Fau Ubiquitin-like FUBI-ribosomal protein eS30 fusion protein, Mus musculus (entries 1 to 192 of 384)

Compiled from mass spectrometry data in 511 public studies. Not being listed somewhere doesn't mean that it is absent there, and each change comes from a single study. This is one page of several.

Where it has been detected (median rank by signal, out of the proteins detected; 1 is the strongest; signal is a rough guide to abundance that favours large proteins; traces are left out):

spinal cord stem cell cultures  no. 78 of 7700 (1 study)
neuroblastoma tumor  no. 86 of 8200 (2 studies, 81 to 91)
pluripotent stem cells  no. 100 of 7000 (1 study)
lung adenocarcinoma cells  no. 100 of 5500 (1 study)
Pfa1 embryonic fibroblasts  no. 69 of 1900 (1 study)
BMA3.1A7 cells  no. 120 of 5500 (1 study)
pancreatic cancer cells  no. 140 of 7100 (1 study)
pancreas  no. 130 of 4800 (4 studies, 90 to 1800)
cultured microglia  no. 170 of 7000 (1 study)
primary myoblasts  no. 160 of 6000 (1 study)
bone marrow  no. 160 of 6200 (3 studies, 120 to 230)
IMG microglial cells  no. 190 of 7700 (2 studies, 130 to 250)
small cell lung cancer cells  no. 170 of 5700 (1 study)
neural stem cells  no. 160 of 4000 (3 studies, 140 to 1100)
cortical cultures  no. 83 of 1100 (1 study)
jejunum  no. 210 of 6700 (2 studies, 200 to 230)
blastocyst  no. 180 of 4400 (3 studies, 150 to 580)
J774A.1 cells  no. 210 of 5900 (1 study)
cecal submucosal edema  no. 120 of 2100 (1 study)
Hoxb8 progenitor cells  no. 190 of 4800 (1 study)
RAW264.7 cells  no. 200 of 5300 (3 studies, 170 to 680)
primary neurons  no. 270 of 9200 (1 study)
thymus  no. 250 of 7800 (3 studies, 250 to 1100)
prostate  no. 160 of 3100 (2 studies, 150 to 180)
MEF cells  no. 220 of 5100 (1 study)
C2C12 myotubes  no. 220 of 5400 (2 studies, 180 to 260)
pancreatic islets  no. 240 of 5900 (5 studies, 180 to 810)
BV-2 cells  no. 250 of 6000 (5 studies, 110 to 1300)
Paneth cells (Mus musculus with Salmonella enterica)  no. 240 of 4600 (1 study)
Paneth cells  no. 250 of 4600 (1 study)
AML12 cells  no. 240 of 4100 (3 studies, 170 to 720)
Neuro-2a cells  no. 270 of 5200 (4 studies, 160 to 380)
Pfa1 cells  no. 240 of 4100 (1 study)
primary hepatocytes  no. 270 of 4900 (2 studies, 130 to 410)
immortalized bone marrow-derived macrophages  no. 280 of 5100 (3 studies, 160 to 780)
MIN6 cells  no. 360 of 8300 (1 study)
muscle stem cells  no. 310 of 5900 (2 studies, 68 to 540)
embryonic fibroblasts  no. 290 of 4800 (24 studies, middle half 150 to 820)
embryonic stem cells  no. 290 of 4900 (23 studies, middle half 140 to 760)
GT1-7 cells  no. 260 of 3700 (1 study)
macrophages  no. 330 of 5500 (2 studies, 180 to 490)
RIL-175 cells  no. 200 of 1900 (1 study)
Renca cells  no. 140 of 920 (1 study)
CD8+ T cells  no. 380 of 6500 (13 studies, middle half 200 to 670)
activated B cells  no. 420 of 7800 (2 studies, 350 to 500)
marginal zone B cells  no. 340 of 4900 (1 study)
splenic marginal zone B cells  no. 350 of 4900 (1 study)
E0771 cells  no. 390 of 6000 (1 study)
fetal liver HSPCs  no. 320 of 3800 (1 study)
liver-recruited macrophages  no. 370 of 4600 (1 study)
paw skin  no. 460 of 6900 (2 studies, 400 to 520)
inhibitory forebrain neurons  no. 340 of 3800 (1 study)
ovary  no. 490 of 7900 (1 study)
Hepa 1-6 cells  no. 490 of 7800 (1 study)
mIMCD-3 cells  no. 410 of 5100 (2 studies, 130 to 690)
embryo  no. 430 of 5400 (2 studies, 390 to 470)
activated splenocytes  no. 410 of 5000 (1 study)
spleen  no. 480 of 6300 (10 studies, middle half 230 to 900)
lineage-negative bone marrow cells  no. 390 of 4000 (1 study)
neural progenitor cells  no. 420 of 4600 (2 studies, 180 to 660)
γδT17 cells  no. 490 of 6100 (1 study)
mammary tumor cells  no. 330 of 2800 (2 studies, 100 to 560)
bone marrow-derived macrophages (Mus musculus with Mycobacterium avium)  no. 300 of 2100 (1 study)
adipose tissue  no. 520 of 6500 (1 study)
Ba/F3 cells  no. 500 of 5700 (1 study)
T cells  no. 450 of 4500 (2 studies, 220 to 680)
head  no. 510 of 5800 (1 study)
late 1-cell embryo  no. 490 of 5200 (2 studies, 380 to 600)
MII oocytes  no. 500 of 5200 (2 studies, 420 to 570)
tenocytes  no. 540 of 6200 (1 study)
Hoxb8-derived macrophages  no. 450 of 4300 (1 study)
embryonic cerebral cortex  no. 580 of 6200 (2 studies, 550 to 620)
retina  no. 500 of 4500 (7 studies, 340 to 1300)
midbrain  no. 540 of 5100 (1 study)
NIH-3T3 cells  no. 520 of 4600 (6 studies, 20 to 1000)
cytotoxic T cells  no. 630 of 6600 (5 studies, 480 to 1600)
RAW264.7 cells (Mus musculus with Streptococcus suis)  no. 420 of 2800 (1 study)
cerebellum  no. 530 of 4500 (6 studies, 160 to 1700)
intestinal organoids  no. 570 of 5300 (2 studies, 180 to 960)
glomerulus  no. 530 of 4300 (2 studies, 280 to 780)
blood progenitor cells  no. 740 of 8300 (1 study)
dorsal root ganglion  no. 790 of 8800 (2 studies, 650 to 930)
liver  no. 590 of 5000 (62 studies, middle half 290 to 1100)
preMegE bone marrow progenitors  no. 550 of 4200 (1 study)
hippocampal neurons  no. 760 of 8000 (1 study)
large intestine  no. 730 of 7300 (1 study)
mast cells  no. 720 of 6600 (1 study)
microglia  no. 690 of 6000 (7 studies, 71 to 2000)
muscle-tendon junction  no. 530 of 3400 (1 study)
preCFU-E bone marrow progenitors  no. 610 of 4400 (1 study)
left ventricle  no. 670 of 4900 (3 studies, 330 to 2100)
bone marrow-derived macrophages  no. 680 of 5100 (9 studies, middle half 320 to 790)
pancreatic cancer organoids  no. 720 of 5100 (1 study)
lens  no. 570 of 3200 (1 study)
brown adipose tissue  no. 690 of 4700 (5 studies, 410 to 2600)
blood myeloid cells  no. 790 of 6000 (1 study)
granulosa cells  no. 580 of 3200 (1 study)
gastruloids  no. 740 of 5000 (1 study)
brainstem  no. 740 of 5000 (2 studies, 310 to 1200)
late 2-cell embryo  no. 760 of 5200 (2 studies, 640 to 890)
spinal cord macrophages  no. 970 of 8400 (1 study)
cortical neurons  no. 810 of 5800 (4 studies, 750 to 4500)
colon crypt stem cells  no. 440 of 1600 (1 study)
Y1 cells  no. 660 of 3400 (1 study)
thoracic aorta  no. 1000 of 7900 (1 study)
testis  no. 1100 of 8500 (4 studies, 180 to 1800)
colon absorptive progenitor cells  no. 480 of 1600 (1 study)
MC3T3 cells  no. 260 of 480 (1 study)
kidney medullary cells  no. 780 of 4200 (1 study)
tendon  no. 740 of 3600 (1 study)
LSK hematopoietic stem and progenitor cells  no. 480 of 1500 (1 study)
colon secretory progenitor cells  no. 420 of 1100 (1 study)
kidney cortex  no. 530 of 1800 (1 study)
MPC3 cells  no. 630 of 2500 (1 study)
aorta  no. 810 of 4000 (2 studies, 610 to 1000)
striatum  no. 890 of 4700 (5 studies, 520 to 2200)
spleen B cells  no. 950 of 5300 (1 study)
skeletal muscle  no. 790 of 3300 (7 studies, 220 to 2200)
gastrocnemius muscle  no. 720 of 2700 (5 studies, 240 to 3300)
submandibular gland  no. 870 of 3900 (1 study)
spleen T cells  no. 810 of 3300 (1 study)
soleus muscle  no. 950 of 4500 (2 studies, 740 to 1200)
cortical GFP-negative cells  no. 900 of 3900 (2 studies, 550 to 1200)
cardiomyocytes  no. 1100 of 5500 (3 studies, 840 to 1300)
LM3 cells  no. 1100 of 5800 (1 study)
intestine  no. 1200 of 6200 (2 studies, 240 to 2100)
CD4+ T cells  no. 1200 of 7100 (5 studies, 150 to 3800)
sublingual gland  no. 910 of 3900 (1 study)
colon enterocytes  no. 570 of 1500 (1 study)
hematopoietic stem cells  no. 1000 of 4900 (2 studies, 700 to 1400)
natural killer cells  no. 1000 of 4600 (1 study)
saliva  no. 790 of 2700 (1 study)
bone marrow-derived dendritic cells (Mus musculus with Murine coronavirus)  no. 770 of 2600 (1 study)
bone marrow-derived dendritic cells  no. 770 of 2600 (1 study)
brain  no. 1200 of 6400 (16 studies, middle half 1100 to 2000)
olfactory bulb  no. 1100 of 5200 (2 studies)
nucleus accumbens  no. 1100 of 5400 (1 study)
spinal cord  no. 900 of 3300 (5 studies, 380 to 3800)
bone marrow pro/pre-B cells  no. 1000 of 4200 (1 study)
kidney abscess (Mus musculus with Staphylococcus aureus)  no. 730 of 2100 (1 study)
colon tuft cells  no. 460 of 830 (1 study)
heart  no. 1000 of 3900 (17 studies, middle half 940 to 2000)
right ventricle  no. 1200 of 5000 (2 studies, 320 to 2000)
oocytes  no. 860 of 2800 (4 studies, 220 to 1300)
NCU10K cells  no. 980 of 3600 (1 study)
intestinal crypts  no. 1000 of 3800 (2 studies, 250 to 1800)
immortalized macrophages  no. 980 of 3400 (2 studies, 240 to 1700)
forepaw  no. 1000 of 3500 (1 study)
skin fibroblasts  no. 1300 of 5400 (1 study)
Th2 cells  no. 1500 of 7100 (1 study)
hippocampus  no. 1200 of 4900 (19 studies, middle half 1100 to 1800)
tibialis anterior muscle  no. 750 of 1900 (1 study)
colon  no. 1000 of 3200 (11 studies, middle half 660 to 1300)
bone marrow inflammatory monocytes  no. 1500 of 6700 (1 study)
fibroblasts  no. 1500 of 6400 (2 studies, 810 to 2100)
muscle satellite cells  no. 950 of 2700 (1 study)
hepatocytes  no. 1300 of 5300 (4 studies, 140 to 1700)
somites  no. 1600 of 7500 (1 study)
cecum  no. 1200 of 4200 (1 study)
kidney  no. 1400 of 5100 (17 studies, middle half 1100 to 1500)
gonadal adipose tissue  no. 1500 of 6400 (1 study)
back skin  no. 1200 of 3600 (1 study)
cerebral cortex  no. 1500 of 5500 (6 studies, 900 to 2600)
EpH4 cells  no. 890 of 1800 (1 study)
iKras PDAC cells  no. 1500 of 5100 (1 study)
posterior presomitic mesoderm  no. 1800 of 7400 (1 study)
ileum  no. 1600 of 6100 (1 study)
naive CD8+ T cells  no. 1400 of 4700 (2 studies, 1400 to 1500)
reticulocytes  no. 940 of 2000 (1 study)
anterior presomitic mesoderm  no. 1900 of 7500 (1 study)
lung tumor-derived cells  no. 920 of 1800 (1 study)
monocytic MDSCs  no. 940 of 1900 (1 study)
sciatic nerve  no. 1800 of 6400 (5 studies, 56 to 2200)
pericytes  no. 1600 of 5000 (1 study)
dentate gyrus  no. 1400 of 3800 (2 studies, 1200 to 1600)
lung  no. 1400 of 3800 (10 studies, middle half 810 to 1900)
Th17 cells  no. 1500 of 4600 (2 studies, 550 to 2500)
alveolar macrophages  no. 1400 of 4000 (1 study)
CT26 cells  no. 1000 of 2100 (1 study)
motor cortex  no. 1000 of 2100 (1 study)
epididymal white adipose tissue  no. 1800 of 6100 (2 studies, 1600 to 2000)
proximal colon  no. 1900 of 5900 (1 study)
frontal cortex  no. 1800 of 5400 (2 studies, 1000 to 2500)
alveolar type 2 cells  no. 1500 of 3700 (1 study)
lens fiber cells  no. 1200 of 2400 (1 study)
LLC cells  no. 1800 of 5500 (1 study)
distal colon  no. 2000 of 6000 (1 study)
cortico-hippocampal neurons  no. 1600 of 3800 (1 study)
T-cell blasts  no. 1700 of 4100 (1 study)
cortex  no. 1700 of 4200 (1 study)
round spermatids  no. 2100 of 6100 (2 studies, 450 to 3600)
abscess interface (Mus musculus with Staphylococcus aureus)  no. 1200 of 2200 (1 study)